BUR6 – Negative cofactor 2 complex subunit alpha in Saccharomyces cerevisiae [P40096]

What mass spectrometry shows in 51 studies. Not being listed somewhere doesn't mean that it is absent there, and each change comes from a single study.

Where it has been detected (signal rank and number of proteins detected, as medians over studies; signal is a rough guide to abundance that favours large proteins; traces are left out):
colonies — #1100 of 2500 (1 study)
cultured cells — #1500 of 3500 (46 studies, middle half 1300 to 2000)

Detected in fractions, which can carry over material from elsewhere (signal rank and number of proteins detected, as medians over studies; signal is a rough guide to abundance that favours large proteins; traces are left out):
cultured cells, nucleus — #490 of 3300 (1 study)
cultured cells, mitochondria — #960 of 4100 (1 study)

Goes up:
psr1 psr2 double deletion vs wild type — Saccharomyces cerevisiae P1 strain colonies grown 4 days on GMA medium — 1.6× (n=3)
rpn4 deletion vs wild type, both untreated — wild-type Saccharomyces cerevisiae cells grown in SCD medium — 1.6× (n=4)
42 °C for 60 min vs 25 °C, Hsf1-depleted Msn2/4-deleted cells — Saccharomyces cerevisiae cells — 1.9× (n=3)
desiccated and rehydrated soluble fraction vs total lysate — clarified lysate of Saccharomyces cerevisiae BY4742 cells from log-phase culture — 1.6× (n=3)

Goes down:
nitrogen limitation (C/N 30) vs carbon limitation — Saccharomyces cerevisiae chemostat cultures at dilution rate 0.2 per hour — 1.6× (n=2)
nitrogen limitation (C/N 50) vs carbon limitation — Saccharomyces cerevisiae chemostat cultures at dilution rate 0.2 per hour — 2× (n=2)
nitrogen limitation (C/N 115) vs carbon limitation — Saccharomyces cerevisiae chemostat cultures at dilution rate 0.2 per hour — 2.5× (n=2)
Zeocin vs untreated, in wild-type cells — chromatin fraction of alpha-factor G1-arrested Saccharomyces cerevisiae cells — 2.8× (n=3)

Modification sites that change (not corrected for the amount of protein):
T75 phosphorylation (P40096): rapamycin for 1 h vs untreated, in npr1 deletion cells — Saccharomyces cerevisiae cells grown in synthetic dextrose complete medium — 2× higher (n=3)
T75 phosphorylation (P40096): nitrogen starvation vs exponential growth, wild type — Saccharomyces cerevisiae wild-type cells grown in synthetic dextrose complete medium — 5.2× lower (n=6)